# Spp1 – Osteopontin in Mus musculus (entries 1 to 143 of 287)

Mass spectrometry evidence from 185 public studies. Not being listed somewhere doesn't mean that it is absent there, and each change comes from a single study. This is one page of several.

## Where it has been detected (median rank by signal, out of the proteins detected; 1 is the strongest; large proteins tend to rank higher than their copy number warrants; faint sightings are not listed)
renal proximal tubule cells [rank 7 of 2000 (1 study)]
humerus [rank 12 of 240 (1 study)]
urine [rank 29 of 500 (8 studies, middle half 22 to 42)]
abscess interface (Mus musculus with Staphylococcus aureus) [rank 98 of 2200 (1 study)]
kidney cortex [rank 94 of 1800 (1 study)]
kidney abscess (Mus musculus with Staphylococcus aureus) [rank 140 of 2100 (1 study)]
cerebrospinal fluid [rank 98 of 900 (8 studies, middle half 78 to 130)]
ascites [rank 260 of 1500 (2 studies, 120 to 390)]
bronchoalveolar lavage fluid [rank 180 of 690 (4 studies, 60 to 1100)]
KP-1 cells [rank 440 of 3600 (1 study)]
tendon [rank 580 of 3600 (1 study)]
periodontal ligament [rank 240 of 500 (1 study)]
immortalized macrophages [rank 480 of 1900 (1 study)]
synovial fluid [rank 500 of 2000 (1 study)]
aortic arch [rank 480 of 1700 (1 study)]
blood plasma (Mus musculus with Candida albicans) [rank 250 of 450 (1 study)]
blood plasma [rank 390 of 840 (8 studies, middle half 300 to 570)]
pancreatic cancer organoids [rank 970 of 5100 (1 study)]
blood serum [rank 400 of 840 (3 studies, 300 to 580)]
KPK cells [rank 910 of 3700 (1 study)]
RAW264.7 cells (Mus musculus with Streptococcus suis) [rank 800 of 2800 (1 study)]
Hoxb8-derived macrophages [rank 1000 of 4300 (1 study)]
BV-2 cells [rank 1300 of 6000 (5 studies, 970 to 2500)]
immortalized bone marrow-derived macrophages [rank 1200 of 4800 (4 studies, 330 to 2600)]
Renca cells [rank 570 of 920 (1 study)]
reprogrammed hepatocytes [rank 1200 of 3800 (1 study)]
ML-1 cells [rank 1700 of 7000 (1 study)]
cochlea [rank 740 of 1300 (1 study)]
BMA3.1A7 cells [rank 1600 of 5500 (1 study)]
kidney [rank 1800 of 6700 (6 studies, 96 to 4100)]
forepaw [rank 1300 of 3500 (1 study)]
pancreatic cancer cells [rank 2000 of 7100 (1 study)]
Ba/F3 cells [rank 1700 of 4900 (1 study)]
bone marrow-derived macrophages [rank 1900 of 6200 (7 studies, 720 to 4200)]
cultured microglia [rank 2100 of 7000 (1 study)]
LM3 cells [rank 2100 of 5800 (1 study)]
pancreatic islets [rank 2300 of 7000 (2 studies, 1700 to 3000)]
primary myoblasts [rank 2000 of 5000 (2 studies, 1500 to 2600)]
IMG microglial cells [rank 2600 of 7700 (2 studies)]
N9 microglia [rank 2400 of 6300 (1 study)]
blastocyst [rank 2100 of 4200 (1 study)]
kidney medullary cells [rank 2100 of 4200 (1 study)]
C2C12 cells [rank 2900 of 7200 (1 study)]
RAW264.7 cells [rank 2400 of 4900 (3 studies, 920 to 2700)]
bone marrow [rank 2700 of 5800 (2 studies, 1100 to 4200)]
calvarial osteoblasts [rank 2400 of 4800 (1 study)]
calvaria [rank 2400 of 4600 (1 study)]
splenic red pulp macrophages [rank 2900 of 6400 (1 study)]
embryonic fibroblasts [rank 3100 of 7300 (6 studies, 490 to 5500)]
lung adenocarcinoma cells [rank 2800 of 5500 (1 study)]
tenocytes [rank 3100 of 6200 (1 study)]
muscle stem cells [rank 3300 of 6900 (1 study)]
embryonic stem cells [rank 2900 of 4900 (5 studies, 2300 to 5200)]
pericytes [rank 3200 of 5000 (1 study)]
sciatic nerve [rank 3700 of 6700 (2 studies, 3100 to 4400)]
NIH-3T3 cells [rank 3600 of 5700 (1 study)]
hippocampus [rank 4000 of 6800 (1 study)]
cerebral cortex [rank 4100 of 6800 (1 study)]
kidney tubules [rank 4000 of 6600 (1 study)]
pluripotent stem cells [rank 4200 of 7000 (1 study)]
small cell lung cancer cells [rank 3900 of 5700 (1 study)]
cytotoxic T cells [rank 4200 of 6700 (4 studies, 3600 to 4700)]
forearm bone [rank 4100 of 6400 (1 study)]
hepatoma cells [rank 5000 of 8600 (1 study)]
mammary xenograft tumor (Homo sapiens with Mus musculus) [rank 4900 of 8100 (1 study)]
cortex [rank 4400 of 6700 (1 study)]

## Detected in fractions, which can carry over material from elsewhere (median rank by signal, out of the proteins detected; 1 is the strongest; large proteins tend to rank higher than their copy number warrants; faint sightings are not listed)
MC38 cells, culture medium [rank 1 of 1800 (1 study)]
9091 pancreatic cancer cells, culture medium [rank 2 of 2700 (1 study)]
8661 pancreatic cancer cells, culture medium [rank 2 of 2600 (1 study)]
mouse embryonic fibroblasts, extracellular vesicles [rank 4 of 380 (1 study)]
pancreatic cancer cells, culture medium [rank 12 of 2800 (1 study)]
pancreatic cancer cell lines, culture medium [rank 6 of 650 (1 study)]
reprogrammed hepatocytes, culture medium [rank 12 of 1700 (1 study)]
RAW264.7 cells, culture medium [rank 16 of 680 (1 study)]
MC3T3-E1 osteoblasts, extracellular vesicles [rank 37 of 650 (1 study)]
embryonic fibroblasts, culture medium [rank 90 of 2300 (2 studies, 75 to 100)]
astrocytes, culture medium [rank 110 of 3400 (1 study)]
cancer-associated fibroblasts, culture medium [rank 260 of 3400 (1 study)]
blood serum, VLDL [rank 150 of 960 (1 study)]
C2C12 myotubes, culture medium [rank 170 of 1200 (1 study)]
Renca cells, extracellular vesicles [rank 160 of 840 (1 study)]
Tm1 cells, culture medium [rank 190 of 940 (1 study)]
dental epithelium, nucleus [rank 290 of 2000 (1 study)]
Melan-a cells, culture medium [rank 200 of 850 (1 study)]
brain endothelial cells, extracellular vesicles [rank 520 of 4900 (1 study)]
fibroblasts, culture medium [rank 360 of 1900 (2 studies, 270 to 450)]
hepatocytes, culture medium [rank 320 of 1400 (1 study)]
primary hepatocytes, culture medium [rank 560 of 2900 (1 study)]
MH-S cells, extracellular vesicles [rank 910 of 4300 (1 study)]
gonadal white adipocytes, culture medium [rank 1500 of 6900 (1 study)]
C2C12 cells, cytoplasm [rank 2000 of 6900 (1 study)]

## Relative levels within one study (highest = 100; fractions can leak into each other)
BV-2 cells 100, cultured microglia 52
fractions of 4T1 cells: 2800 g pellet 100, large extracellular vesicles 30, motile vesicles 21, small extracellular vesicles 7, down to blebbisomes 7

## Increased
low-quality vs standard-quality feeder layer, medium at 6 h [conditioned medium of lethally irradiated mouse 3T3-J2 fibroblast feeder cells]: quantified only in LQ 6 h (n=3)
low-quality vs standard-quality feeder layer, medium at 16 h [conditioned medium of lethally irradiated mouse 3T3-J2 fibroblast feeder cells]: 41× (n=3)
day 17 vs day 11 [amniotic fluid of mouse fetuses]: 6.1× (n=3)
high-fat diet vs normal chow diet [aorta arch of adult male Ldlr-/- mice]: 65× (n=5)
high-fat diet vs regular chow diet, 6 months [aorta of Ldlr-deficient mice]: 86× (n=4)
blastocyst vs full-grown oocyte [blastocysts from C57BL/6J female x PWK/PhJ male mice, cultured in vitro from 8-cell embryos vs full-grown oocytes of C57BL/6J female mice]: quantified only in Blastocyst (n=2)
HFpEF model (high-fat diet plus angiotensin II, vehicle) vs sham control on chow [blood plasma of aged female C57BL/6J mice]: 2.1× (n=6)
rapamycin vs control [blood plasma of UM-HET3 mice]: 1.6× (n=26)
5 days after Trypanosoma brucei brucei infection vs before infection, in haptoglobin-knockout mice [blood plasma of haptoglobin-knockout mice]: 3.3× (n=4)
adenine-induced chronic kidney disease vs control diet, both vehicle-treated [blood serum of adult male C57BL/6JCrl mice]: 5.7× (n=5)
H. pylori gavage (4 weeks) vs water gavage [serum of mice]: 2.1× (n=6)
methyl beta-cyclodextrin (24 h) vs vehicle [membrane fraction of bone marrow cells from INR leukemic mice cultured ex vivo]: 2× (n=3)
24 h starvation vs untreated [cultured Kras-driven mouse cancer cells (PMXS vector control line)]: 2.2× (n=3)
SGC-0946 vs DMSO [mouse CD8 T cells activated and expanded in culture for 8 days]: quantified only in SGC-0946 (n=4)
A30P alpha-synuclein transgenic vs wild type, at 18 months of age [cerebrospinal fluid of mice]: 1.7× (n=6)
18 months vs 3 months of age, A30P transgenic [cerebrospinal fluid of mice]: 2× (n=6)
4.5 h anti-CD3 restimulation vs IL-2 only, wild type [in vitro activated cytotoxic T lymphocytes from mouse, maintained in IL-2]: 4.9× (n=4)
4.5 h anti-CD3 restimulation vs IL-2 only, Usp30 knockout [in vitro activated cytotoxic T lymphocytes from mouse, maintained in IL-2]: 1.8× (n=4)
anti-CD3 restimulation (4.5 h) vs IL-2 maintained unstimulated, both untreated [mouse cytotoxic T lymphocytes (CD8+ effector T cells) expanded in culture]: 3.5× (n=4)
LB100 vs control shRNA without drug, both after 3 h telomere uncapping at 37 °C [TRF2ts Trf2-/-;p53-/- mouse embryonic fibroblasts]: 2.8× (n=3)
Dmxl1 and Dmxl2 double knockout vs control sgRNA [conditioned Opti-MEM medium (secretome) of doxycycline-induced Cas9 mouse embryonic fibroblasts]: 25× (n=5)
dTAG-V1 (24 h) vs DMSO [ZFP143-FKBP knock-in E14 mouse embryonic stem cells]: 1.9× (n=4)
Ctu1 knockout vs control, both DMSO [mouse EPP2 pancreatic cancer cells with doxycycline-induced Cas9]: 1.6× (n=5)
Elp3 knockout vs control, both DMSO [mouse EPP2 pancreatic cancer cells with doxycycline-induced Cas9]: 2.2× (n=5)
50 nM rapamycin (40 h) vs DMSO in control cells [mouse EPP2 pancreatic cancer cells with doxycycline-induced Cas9]: 2× (n=5)
RDEB vs wild type, 3-4 weeks old [forepaws of mice]: 4.4× (n=3)
6-AN/Cys@ZIF-8 (24 h) vs untreated [mouse Hepa1-6 hepatoma cells]: 6× (n=4)
Kras G12D induction (doxycycline 24 h) vs uninduced [mouse iKras pancreatic ductal adenocarcinoma cells]: 2.4× (n=2)
LPS (24 h) vs untreated, in wild type cells [immortalized adult-derived mouse microglial (IMG) cells]: 3.8× (n=3)
LPS (24 h) vs untreated, in Kdm5b knockout cells [immortalized adult-derived mouse microglial (IMG) cells]: 8.9× (n=3)
Pam3CSK4 (100 ng/mL, 6 h) vs untreated [immortalized bone-marrow-derived macrophages from mice]: 2.4× (n=3)
transfected Kdo2-lipid A (1 ng/mL, 24 h) vs untreated [immortalized bone-marrow-derived macrophages from mice]: 1.9× (n=3)
Pam3CSK4 priming then transfected lipid IVa vs untreated [immortalized bone-marrow-derived macrophages from mice]: 2× (n=3)
Mycobacterium tuberculosis infection (MOI 5, 24 h) vs uninfected [J774.2 mouse macrophage cells]: 4× (n=3)
4 weeks vs 1 week of age [kidney of C57BL/6J mice]: 1.7× (n=10)
sepsis-associated acute kidney injury vs sepsis without kidney injury, both 24 h after LPS [kidney of adult male C57BL/6 mice]: 37× (n=6)
liver-specific Uox knockout vs control [kidney of mice with hepatocyte-specific Uox deletion and control mice]: 2.1× (n=6)
hepatocyte Tsc1 knockout with RagA GTP vs wild type [livers of adult female mice after 24 h fasting]: 2.6× (n=4)
hepatocyte-specific Atg7 knockout vs control [cytoplasmic fraction of livers from 3-month-old C57BL/6 mice]: 25×
hepatocyte Atg7 knockout with p62 S351A vs control [cytoplasmic fraction of livers from 3-month-old C57BL/6 mice]: 33×
bleomycin-induced fibrosis at day 28 vs healthy day 0 [lung tissue of mice]: 8.4× (n=4)
bleomycin (21 days) vs PBS, in wild type [lung of adult C57BL/6J mice]: 2.7× (n=3)
Erk1 R84H vs wild-type Erk1, day 1 [NIH3T3 mouse fibroblast stable clones expressing human Erk1]: 3.1× (n=3)
Erk1 R84S vs wild-type Erk1, day 3 [NIH3T3 mouse fibroblast stable clones expressing human Erk1]: 2.9× (n=3)
Erk1 R84H vs wild-type Erk1, day 3 [NIH3T3 mouse fibroblast stable clones expressing human Erk1]: 4× (n=3)
cerulein-induced acute pancreatitis vs sham [pancreas of mice]: quantified only in AP (n=6)
beta-cell Vps41 knockout vs floxed control [pancreatic islets of female mice]: 30× (n=3)
BSO for 14 h vs untreated, in Txnrd1 knockout cells [mouse Pfa1 cells]: 4× (n=5)
IFN-γ and LPS (24 h) vs untreated [mouse RAW264.7 macrophage cell line]: 14× (n=3, technical repeats)
repeated LPS stimulation (LPS-tolerant) vs untreated [serum-free culture medium (secretome) of mouse RAW264.7 macrophages]: 3.8× (n=4)